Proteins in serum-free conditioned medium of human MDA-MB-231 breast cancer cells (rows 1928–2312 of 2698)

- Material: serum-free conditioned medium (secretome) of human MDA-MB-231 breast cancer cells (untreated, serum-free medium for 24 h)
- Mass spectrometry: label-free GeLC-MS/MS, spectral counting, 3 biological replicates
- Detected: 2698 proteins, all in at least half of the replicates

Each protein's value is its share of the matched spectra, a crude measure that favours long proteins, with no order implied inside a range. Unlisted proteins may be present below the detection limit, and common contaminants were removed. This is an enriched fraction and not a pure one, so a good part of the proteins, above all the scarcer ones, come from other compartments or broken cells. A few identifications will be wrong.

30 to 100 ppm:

| gene | protein |
| --- | --- |
| ABHD14A | Protein ABHD14A |
| ACOT13 | Acyl-coenzyme A thioesterase 13 |
| ACP2 | Lysosomal acid phosphatase |
| ACSL3 | Fatty acid CoA ligase Acsl3 |
| ACSL4 | Long-chain-fatty-acid--CoA ligase 4 |
| ACSS3 | Acyl-CoA synthetase short-chain family member 3, mitochondrial |
| ACTN2 | Alpha-actinin-2 |
| ACTR10 | Actin-related protein 10 |
| ACYP2 | Acylphosphatase-2 |
| ADPGK | ADP-dependent glucokinase |
| ADRM1 | Proteasomal ubiquitin receptor ADRM1 |
| AHCYL1/AHCYL2 | S-adenosylhomocysteine hydrolase-like protein 1 |
| AK3 | GTP:AMP phosphotransferase AK3, mitochondrial |
| AMPD2 | AMP deaminase 2 |
| ANK3/ANK1 | Ankyrin-3 |
| ANOS1 | Anosmin-1 |
| ANXA8L1 | Annexin A8-like protein 1 |
| AP1S1 | AP-1 complex subunit sigma-1A |
| AP1S2 | AP-1 complex subunit sigma-2 |
| APPL1 | DCC-interacting protein 13-alpha |
| ARFGAP1 | ADP-ribosylation factor GTPase-activating protein 1 |
| ARHGEF2/RGPD1/RGPD2/… | Rho guanine nucleotide exchange factor 2 |
| ARID1A | AT-rich interactive domain-containing protein 1A |
| ARIH2 | E3 ubiquitin-protein ligase ARIH2 |
| ARL2 | ADP-ribosylation factor-like protein 2 |
| ARL6IP5 | PRA1 family protein 3 |
| ARPC5L | Actin-related protein 2/3 complex subunit 5-like protein |
| ARRB1 | Beta-arrestin-1 |
| ARRDC1 | Arrestin domain-containing protein 1 |
| ASMTL | Probable bifunctional dTTP/UTP pyrophosphatase/methyltransferase protein |
| ATF6B | Cyclic AMP-dependent transcription factor ATF-6 beta |
| ATL3 | Atlastin-3 |
| ATOX1 | Copper transport protein ATOX1 |
| ATP6V1B1 | V-type proton ATPase subunit B, kidney isoform |
| ATP6V1H | V-type proton ATPase subunit H |
| BACC1 | BPTF-associated chromatin complex component 1 |
| BAG6 | Large proline-rich protein BAG6 |
| BCLAF1 | Bcl-2-associated transcription factor 1 |
| BLOC1S2 | Biogenesis of lysosome-related organelles complex 1 subunit 2 |
| BTN2A1/BTN2A2 | Butyrophilin subfamily 2 member A1 |
| BUD31 | Protein BUD31 homolog |
| C2CD2L | Phospholipid transfer protein C2CD2L |
| CADM4 | Cell adhesion molecule 4 |
| CALD1 | Caldesmon |
| CARHSP1 | Calcium-regulated heat-stable protein 1 |
| CASP7 | Caspase-7 |
| CASP8 | Caspase-8 |
| CD276 | CD276 antigen |
| CD47 | Leukocyte surface antigen CD47 |
| CDC5L | Cell division cycle 5-like protein |
| CDC73 | Parafibromin |
| CDK7/DCLK3 | Cyclin-dependent kinase 7 |
| CDKN2AIP | CDKN2A-interacting protein |
| CDKN2C | Cyclin-dependent kinase 4 inhibitor C |
| CELSR1 | Cadherin EGF LAG seven-pass G-type receptor 1 |
| CEP164 | Centrosomal protein of 164 kDa |
| CFAP47 | Cilia- and flagella-associated protein 47 |
| CHAC2 | Glutathione-specific gamma-glutamylcyclotransferase 2 |
| CHCHD2/CHCHD2P9 | Coiled-coil-helix-coiled-coil-helix domain-containing protein 2 |
| CHCHD4 | Mitochondrial intermembrane space import and assembly protein 40 |
| CHD4/CHD5 | Chromodomain-helicase-DNA-binding protein 4 |
| CHERP | Calcium homeostasis endoplasmic reticulum protein |
| CHLSN | Protein cholesin |
| CHMP1A | Charged multivesicular body protein 1a |
| CHMP3 | Charged multivesicular body protein 3 |
| CHST15 | Carbohydrate sulfotransferase 15 |
| CKS1B | Cyclin-dependent kinases regulatory subunit 1 |
| CLASP1 | CLIP-associating protein 1 |
| CLEC3B | Tetranectin |
| CNOT1 | CCR4-NOT transcription complex subunit 1 |
| CNTNAP3/CNTNAP3B | Contactin-associated protein-like 3 |
| COMMD1 | COMM domain-containing protein 1 |
| COMMD3 | COMM domain-containing protein 3 |
| COMMD9 | COMM domain-containing protein 9 |
| COPS7B | COP9 signalosome complex subunit 7b |
| CPSF7 | Cleavage and polyadenylation specificity factor subunit 7 |
| CSF2RA | Granulocyte-macrophage colony-stimulating factor receptor subunit alpha |
| CST6 | Cystatin-M |
| CTBP1 | C-terminal-binding protein 1 |
| CTR9 | RNA polymerase-associated protein CTR9 homolog |
| CUL4A | Cullin-4A |
| CX3CL1 | Fractalkine |
| DCAF1 | DDB1- and CUL4-associated factor 1 |
| DCTN5 | Dynactin subunit 5 |
| DDR1 | Epithelial discoidin domain-containing receptor 1 |
| DDX46 | Probable ATP-dependent RNA helicase DDX46 |
| DENND10/DENND10P1 | DENN domain-containing protein 10 |
| DHFR | Dihydrofolate reductase |
| DHX16 | Pre-mRNA-splicing factor ATP-dependent RNA helicase DHX16 |
| DHX36 | ATP-dependent DNA/RNA helicase DHX36 |
| DLGAP4 | Disks large-associated protein 4 |
| DLST | Dihydrolipoyllysine-residue succinyltransferase component of 2-oxoglutarate dehydrogenase complex, mitochondrial |
| DNAJA2 | DnaJ homolog subfamily A member 2 |
| DNAJB1 | DnaJ homolog subfamily B member 1 |
| DNAJC7 | DnaJ homolog subfamily C member 7 |
| DNMBP | Dynamin-binding protein |
| DYNC1LI2 | Cytoplasmic dynein 1 light intermediate chain 2 |
| DYNLT3 | Dynein light chain Tctex-type 3 |
| EFL1 | Elongation factor-like GTPase 1 |
| EFNB1 | Ephrin-B1 |
| EFNB2 | Ephrin-B2 |
| EIF2B4 | Translation initiation factor eIF2B subunit delta |
| ELMO2 | Engulfment and cell motility protein 2 |
| ELP3 | Elongator complex protein 3 |
| EML3 | Echinoderm microtubule-associated protein-like 3 |
| ENDOD1 | Endonuclease domain-containing 1 protein |
| ENPP4/ENPP7 | Bis(5'-adenosyl)-triphosphatase ENPP4 |
| EPCAM | Epithelial cell adhesion molecule |
| ERVMER34-1 | Endogenous retroviral envelope protein HEMO |
| ETFA | Electron transfer flavoprotein subunit alpha, mitochondrial |
| EXOSC1 | Exosome complex component CSL4 |
| EXOSC6 | Exosome complex component MTR3 |
| FAF1 | FAS-associated factor 1 |
| FAF2 | FAS-associated factor 2 |
| FAM234A | Protein FAM234A |
| FARSA | Phenylalanine--tRNA ligase alpha subunit |
| FBLN5 | Fibulin-5 |
| FGFBP3 | Fibroblast growth factor-binding protein 3 |
| FKBP2 | Peptidyl-prolyl cis-trans isomerase FKBP2 |
| FKBP5 | Peptidyl-prolyl cis-trans isomerase FKBP5 |
| FLOT1 | Flotillin-1 |
| FMNL1 | Formin-like protein 1 |
| FTO | Alpha-ketoglutarate-dependent dioxygenase FTO |
| FUT11 | GDP-fucose protein O-fucosyltransferase 4 |
| GATD3 | Glutamine amidotransferase-like class 1 domain-containing protein 3, mitochondrial |
| GLMN | Glomulin |
| GLT8D1 | Glycosyltransferase 8 domain-containing protein 1 |
| GMFG | Glia maturation factor gamma |
| GNAI1 | Guanine nucleotide-binding protein G(i) subunit alpha-1 |
| GNAI3 | Guanine nucleotide-binding protein G(i) subunit alpha-3 |
| GOLGA4 | Golgin subfamily A member 4 |
| GORASP2 | Golgi reassembly-stacking protein 2 |
| GPX4 | Phospholipid hydroperoxide glutathione peroxidase GPX4 |
| GSTM1 | Glutathione S-transferase Mu 1 |
| GTF2F2 | General transcription factor IIF subunit 2 |
| H1-4 | Histone H1.4 |
| H2AC6/H2AC25/H2AC4 | Histone H2A type 1-C |
| HACD3 | Very-long-chain (3R)-3-hydroxyacyl-CoA dehydratase 3 |
| HCFC1 | Host cell factor 1 |
| HDAC1 | Histone deacetylase 1 |
| HDDC3 | Guanosine-3',5'-bis(diphosphate) 3'-pyrophosphohydrolase MESH1 |
| HDHD2 | Haloacid dehalogenase-like hydrolase domain-containing protein 2 |
| HEG1 | Protein HEG homolog 1 |
| HMOX2 | Heme oxygenase 2 |
| HNMT | Histamine N-methyltransferase |
| HNRNPLL | Heterogeneous nuclear ribonucleoprotein L-like |
| HSD17B4 | Peroxisomal multifunctional enzyme type 2 |
| IFIT5 | Interferon-induced protein with tetratricopeptide repeats 5 |
| IFITM3/IFITM1/IFITM2 | Interferon-induced transmembrane protein 3 |
| IGFBP2 | Insulin-like growth factor-binding protein 2 |
| IPO8 | Importin-8 |
| ISOC1 | Isochorismatase domain-containing protein 1 |
| ISYNA1 | Inositol-3-phosphate synthase 1 |
| ITFG1 | T-cell immunomodulatory protein |
| JPT1 | Jupiter microtubule associated homolog 1 |
| KCNAB2/KCNAB1 | Voltage-gated potassium channel subunit beta-2 |
| KIN | DNA/RNA-binding protein KIN17 |
| KISS1 | Metastasis-suppressor KiSS-1 |
| LANCL2 | LanC-like protein 2 |
| LEFTY1/LEFTY2 | Left-right determination factor 1 |
| LEO1 | RNA polymerase-associated protein LEO1 |
| LGALSL | Galectin-related protein |
| LIPH | Lipase member H |
| LPL | Lipoprotein lipase |
| LRP11 | Low-density lipoprotein receptor-related protein 11 |
| LSM3 | U6 snRNA-associated Sm-like protein LSm3 |
| LYPLA1 | Acyl-protein thioesterase 1 |
| LYPLA2 | Acyl-protein thioesterase 2 |
| LYZ | Lysozyme C |
| LZIC | Protein LZIC |
| LZTFL1 | Leucine zipper transcription factor-like protein 1 |
| M6PR | Cation-dependent mannose-6-phosphate receptor |
| MAD2L1 | Mitotic spindle assembly checkpoint protein MAD2A |
| MAP2K2 | Dual specificity mitogen-activated protein kinase kinase 2 |
| MAP3K20 | Mitogen-activated protein kinase kinase kinase 20 |
| MAPKAPK3/TSSK3/PRKY/… | MAP kinase-activated protein kinase 3 |
| MCM4/MCM8 | DNA replication licensing factor MCM4 |
| MEAK7 | MTOR-associated protein MEAK7 |
| MED20 | Mediator of RNA polymerase II transcription subunit 20 |
| MESD | LRP chaperone MESD |
| METTL26 | Methyltransferase-like 26 |
| MFAP2 | Microfibrillar-associated protein 2 |
| MIA3 | Transport and Golgi organization protein 1 homolog |
| MILR1 | Allergin-1 |
| MNAT1 | CDK-activating kinase assembly factor MAT1 |
| MOB4 | MOB-like protein phocein |
| MOXD1 | DBH-like monooxygenase protein 1 |
| MPZL1 | Myelin protein zero-like protein 1 |
| MRI1 | Methylthioribose-1-phosphate isomerase |
| MRRF | Ribosome-recycling factor, mitochondrial |
| MSH2 | DNA mismatch repair protein Msh2 |
| MVB12A | Multivesicular body subunit 12A |
| MYADM | Myeloid-associated differentiation marker |
| MYLK | Myosin light chain kinase, smooth muscle |
| NAA10/NAA11 | N-alpha-acetyltransferase 10 |
| NADSYN1 | Glutamine-dependent NAD(+) synthetase |
| NAE1 | NEDD8-activating enzyme E1 regulatory subunit |
| NECAP2 | Adaptin ear-binding coat-associated protein 2 |
| NEDD4 | E3 ubiquitin-protein ligase NEDD4 |
| NEDD8 | Ubiquitin-like protein NEDD8 |
| NHERF2 | Na(+)/H(+) exchange regulatory cofactor NHE-RF2 |
| NHP2 | H/ACA ribonucleoprotein complex subunit 2 |
| NIP7 | 60S ribosome subunit biogenesis protein NIP7 homolog |
| NISCH | Nischarin |
| NLGN2/NLGN4Y/NLGN3/… | Neuroligin-2 |
| NME3 | Nucleoside diphosphate kinase 3 |
| NME7 | Nucleoside diphosphate kinase homolog 7 |
| NOL3 | Nucleolar protein 3 |
| NPM3 | Nucleoplasmin-3 |
| NPTN | Neuroplastin |
| NR2C2AP | Nuclear receptor 2C2-associated protein |
| NSUN2 | RNA cytosine C(5)-methyltransferase NSUN2 |
| NUDCD3 | NudC domain-containing protein 3 |
| NUDT16L1 | Tudor-interacting repair regulator protein |
| NUDT4 | Diphosphoinositol polyphosphate phosphohydrolase 2 |
| OSBPL8 | Oxysterol-binding protein-related protein 8 |
| OXCT1/OXCT2 | Succinyl-CoA:3-ketoacid coenzyme A transferase 1, mitochondrial |
| OXR1 | Oxidation resistance protein 1 |
| PAF1 | RNA polymerase II-associated factor 1 homolog |
| PALLD | Palladin |
| PAPOLA/PAPOLB | Poly(A) polymerase alpha |
| PAXX | Protein PAXX |
| PCID2 | PCI domain-containing protein 2 |
| PCSK5 | Proprotein convertase subtilisin/kexin type 5 |
| PDCD4 | Programmed cell death protein 4 |
| PDCL3 | Phosducin-like protein 3 |
| PDE6D | Retinal rod rhodopsin-sensitive cGMP 3',5'-cyclic phosphodiesterase subunit delta |
| PDLIM4 | PDZ and LIM domain protein 4 |
| PDZD11 | PDZ domain-containing protein 11 |
| PEA15 | Astrocytic phosphoprotein PEA-15 |
| PEF1 | Peflin |
| PFDN4 | Prefoldin subunit 4 |
| PGM2L1 | Glucose 1,6-bisphosphate synthase |
| PI3 | Elafin |
| PLP2 | Proteolipid protein 2 |
| PLXND1 | Plexin-D1 |
| PMM2 | Phosphomannomutase 2 |
| POLE3 | DNA polymerase epsilon subunit 3 |
| POLR1C | DNA-directed RNA polymerases I and III subunit RPAC1 |
| PPAT | Amidophosphoribosyltransferase |
| PPID | Peptidyl-prolyl cis-trans isomerase D |
| PPM1B | Protein phosphatase 1B |
| PPP1R12A | Protein phosphatase 1 regulatory subunit 12A |
| PPP2R5E/PPP2R5B | Serine/threonine-protein phosphatase 2A 56 kDa regulatory subunit epsilon isoform |
| PREPL | Prolyl endopeptidase-like |
| PRKAG1 | 5'-AMP-activated protein kinase subunit gamma-1 |
| PRP4K | Serine/threonine-protein kinase PRP4 homolog |
| PRPF40A | Pre-mRNA-processing factor 40 homolog A |
| PRPSAP1 | Phosphoribosyl pyrophosphate synthase-associated protein 1 |
| PRTG | Protogenin |
| PSMG1 | Proteasome assembly chaperone 1 |
| PSMG3 | Proteasome assembly chaperone 3 |
| PTGR2 | Prostaglandin reductase 2 |
| PTN | Pleiotrophin |
| PTP4A1 | Protein tyrosine phosphatase type IVA 1 |
| PUDP | Pseudouridine-5'-phosphatase |
| PURB/PURG | Transcriptional regulator protein Pur-beta |
| PWP1 | Periodic tryptophan protein 1 homolog |
| PXN | Paxillin |
| PYCARD | Apoptosis-associated speck-like protein containing a CARD |
| PYM1 | Partner of Y14 and mago |
| QTRT1 | Queuine tRNA-ribosyltransferase catalytic subunit 1 |
| RAB10 | Ras-related protein Rab-10 |
| RAB9A/RAB9B | Ras-related protein Rab-9A |
| RABIF | Guanine nucleotide exchange factor MSS4 |
| RAC2/RHOJ | Ras-related C3 botulinum toxin substrate 2 |
| RAD21/RAD21L1 | Double-strand-break repair protein rad21 homolog |
| RALY | RNA-binding protein Raly |
| RBBP5 | Retinoblastoma-binding protein 5 |
| RBPJ/RBPJL | Recombining binding protein suppressor of hairless |
| RECQL | ATP-dependent DNA helicase Q1 |
| RIPK1 | Receptor-interacting serine/threonine-protein kinase 1 |
| RNF149 | E3 ubiquitin-protein ligase RNF149 |
| RNF213 | E3 ubiquitin-protein ligase RNF213 |
| RNMT | mRNA cap guanine-N(7) methyltransferase |
| RPAP3 | RNA polymerase II-associated protein 3 |
| RPL21 | Large ribosomal subunit protein eL21 |
| RPL24 | Large ribosomal subunit protein eL24 |
| RPL31 | Large ribosomal subunit protein eL31 |
| RPL35 | Large ribosomal subunit protein uL29 |
| RPL9 | Large ribosomal subunit protein uL6 |
| RPLP1 | Large ribosomal subunit protein P1 |
| RPN2 | Dolichyl-diphosphooligosaccharide--protein glycosyltransferase subunit 2 |
| RPS24 | Small ribosomal subunit protein eS24 |
| RRM1 | Ribonucleoside-diphosphate reductase large subunit |
| RRM2/RRM2B | Ribonucleoside-diphosphate reductase subunit M2 |
| RSL1D1 | Ribosomal L1 domain-containing protein 1 |
| RTCA | RNA 3'-terminal phosphate cyclase |
| S100A2 | Protein S100-A2 |
| SAMD9 | Sterile alpha motif domain-containing protein 9 |
| SAR1A | Small COPII coat GTPase SAR1A |
| SART1 | U4/U6.U5 tri-snRNP-associated protein 1 |
| SCAMP3 | Secretory carrier-associated membrane protein 3 |
| SCRN2 | Secernin-2 |
| SEC23IP | SEC23-interacting protein |
| SEC24B | Protein transport protein Sec24B |
| SEC24D | Protein transport protein Sec24D |
| SEMA3F | Semaphorin-3F |
| SEZ6L2 | Seizure 6-like protein 2 |
| SF3B4 | Splicing factor 3B subunit 4 |
| SH3GL1/SH3GL2/SH3GL3 | Endophilin-A2 |
| SH3GLB1 | Endophilin-B1 |
| SLC25A5/SLC25A31 | ADP/ATP translocase 2 |
| SLC39A14 | Metal cation symporter ZIP14 |
| SLC43A3 | Equilibrative nucleobase transporter 1 |
| SLC4A1AP | Kanadaptin |
| SLTM | SAFB-like transcription modulator |
| SMAP2 | Stromal membrane-associated protein 2 |
| SMCHD1 | Structural maintenance of chromosomes flexible hinge domain-containing protein 1 |
| SNRNP40 | U5 small nuclear ribonucleoprotein 40 kDa protein |
| SNX6 | Sorting nexin-6 |
| SP100/SP140L | Nuclear autoantigen Sp-100 |
| SPR | Sepiapterin reductase |
| SPRYD4 | SPRY domain-containing protein 4 |
| SRC/HCK | Proto-oncogene tyrosine-protein kinase Src |
| SRGAP2/SRGAP2B/SRGAP2C | SLIT-ROBO Rho GTPase-activating protein 2 |
| SRP54 | Signal recognition particle subunit SRP54 |
| SRPK1/SRPK3 | SRSF protein kinase 1 |
| SRRM1 | Serine/arginine repetitive matrix protein 1 |
| SRSF9 | Serine/arginine-rich splicing factor 9 |
| SRXN1 | Sulfiredoxin-1 |
| SSU72 | RNA polymerase II subunit A C-terminal domain phosphatase SSU72 |
| STAMBPL1 | AMSH-like protease |
| STK10 | Serine/threonine-protein kinase 10 |
| STOM | Stomatin |
| STX4 | Syntaxin-4 |
| STXBP1 | Syntaxin-binding protein 1 |
| SUCO | SUN domain-containing ossification factor |
| SUMF1 | Formylglycine-generating enzyme |
| SUPT5H | Transcription elongation factor SPT5 |
| SYNGR2 | Synaptogyrin-2 |
| SZRD1 | SUZ RNA-binding domain-containing |
| TACSTD2 | Tumor-associated calcium signal transducer 2 |
| TAF15 | TATA-binding protein-associated factor 2N |
| TAGLN | Transgelin |
| TDP1 | Tyrosyl-DNA phosphodiesterase 1 |
| TGOLN2 | Trans-Golgi network integral membrane protein 2 |
| THOC2 | THO complex subunit 2 |
| THUMPD1 | THUMP domain-containing protein 1 |
| TIMP4 | Metalloproteinase inhibitor 4 |
| TJP1 | Tight junction protein 1 |
| TMEM59 | Transmembrane protein 59 |
| TNFRSF10B | Tumor necrosis factor receptor superfamily member 10B |
| TNFRSF11B | Tumor necrosis factor receptor superfamily member 11B |
| TNFRSF12A | Tumor necrosis factor receptor superfamily member 12A |
| TNKS1BP1 | 182 kDa tankyrase-1-binding protein |
| TNPO2 | Transportin-2 |
| TNS3 | Tensin-3 |
| TOR3A | Torsin-3A |
| TPM2 | Tropomyosin beta chain |
| TPSAB1/TPSB2/TPSD1 | Tryptase alpha/beta-1 |
| TPST1 | Protein-tyrosine sulfotransferase 1 |
| TRA2A | Transformer-2 protein homolog alpha |
| TRA2B | Transformer-2 protein homolog beta |
| TRIM4 | E3 ubiquitin-protein ligase TRIM4 |
| TRIO | Triple functional domain protein |
| TRMT1 | tRNA (guanine(26)-N(2))-dimethyltransferase |
| TUBG1/TUBG2 | Tubulin gamma-1 chain |
| TUBGCP3 | Gamma-tubulin complex component 3 |
| UBAP2L | Ubiquitin-associated protein 2-like |
| UBE2C | Ubiquitin-conjugating enzyme E2 C |
| UBE2H | Ubiquitin-conjugating enzyme E2 H |
| UBE2L6 | Ubiquitin/ISG15-conjugating enzyme E2 L6 |
| UBE2O | (E3-independent) E2 ubiquitin-conjugating enzyme |
| UBE2Z | Ubiquitin-conjugating enzyme E2 Z |
| UBQLN1 | Ubiquilin-1 |
| UBR7 | Putative E3 ubiquitin-protein ligase UBR7 |
| ULBP3/ULBP1 | UL16-binding protein 3 |
| USP19 | Ubiquitin carboxyl-terminal hydrolase 19 |
| UTRN | Utrophin |
| VAMP3 | Vesicle-associated membrane protein 3 |
| VAMP7 | Vesicle-associated membrane protein 7 |
| VBP1 | Prefoldin subunit 3 |
| VEGFA | Vascular endothelial growth factor A, long form |
| VPS37B | Vacuolar protein sorting-associated protein 37B |
| WBP2 | WW domain-binding protein 2 |
| WDR13 | WD repeat-containing protein 13 |
| WDR26 | WD repeat-containing protein 26 |
| WRAP53 | Telomerase Cajal body protein 1 |
| YES1/FYN/FGR | Tyrosine-protein kinase Yes |
| YLPM1 | YLP motif-containing protein 1 |
| ZC3H15 | Zinc finger CCCH domain-containing protein 15 |
| ZNF706 | Zinc finger protein 706 |
| ZRANB2 | Zinc finger Ran-binding domain-containing protein 2 |
| ZW10 | Centromere/kinetochore protein zw10 homolog |